**yigI Medium/long-chain acyl-CoA thioesterase YigI in Escherichia coli**

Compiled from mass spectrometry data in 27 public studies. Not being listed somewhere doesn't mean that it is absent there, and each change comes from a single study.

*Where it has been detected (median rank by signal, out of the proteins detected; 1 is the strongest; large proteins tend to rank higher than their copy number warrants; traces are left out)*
- cultured cells | rank 1100 of 2100 (20 studies, middle half 930 to 1400)
- biofilm | rank 1600 of 2300 (1 study)
- cultured cells (Escherichia coli with Escherichia virus T7) | rank 1700 of 2700 (1 study)

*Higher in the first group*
- ssrA deletion vs wild type, mid-log in LB, in Escherichia coli BW25113 cultures: 1.6x (n=3)
- ssrA deletion vs wild type, both with pMW118 vector, in Escherichia coli BW25113 cultures carrying the pMW118 vector: 1.6x (n=3)
- aerobic vs anaerobic growth, wild type, in uropathogenic Escherichia coli CFT073 cells grown in MOPS glucose minimal medium: 7.5x (n=3)
- aerobic vs anaerobic growth, wild type, in Escherichia coli K-12 MG1655 cells grown in MOPS glucose minimal medium: 7.3x (n=3)
- 0.95 mM glyphosate added at 4 h (acute) vs vehicle control, in Escherichia coli K-12 MG1655 cultures in minimal medium: 2x (n=3)
- corramycin (0.125x MIC) vs DMSO, in Escherichia coli ATCC 25922 cells grown in LB to early stationary phase: 4.1x (n=4)
- glucose plus casamino acids vs glucose only, strain LY177, in Escherichia coli cells grown in M9 minimal medium: 1.7x (n=3)
- Resc4 expression vs natural metC expression, in soluble fraction of E. coli delta metC cells grown in minimal medium to stationary phase: 2.6x (n=3)

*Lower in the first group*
- editing-deficient IleRS vs wild-type IleRS, both with clpB deletion and norvaline added, in Escherichia coli K-12 cells: 1.6x (n=4)
- norvaline added vs no addition, editing-deficient IleRS with clpB deletion, in Escherichia coli K-12 cells: 1.5x (n=4)
- sdsR deletion vs wild type, in Escherichia coli K-12 MG1655 cells grown in Gutnick minimal medium and nitrogen-starved for 24 h: 1.7x (n=3)
- nitroxoline-resistant mutant M1 vs wild type, in Escherichia coli ATCC 25922 grown to early stationary phase in Mueller-Hinton broth: 1.9x (n=4)
- nitroxoline-resistant mutant M7 vs wild type, in Escherichia coli ATCC 25922 grown to early stationary phase in Mueller-Hinton broth: 2.6x (n=4)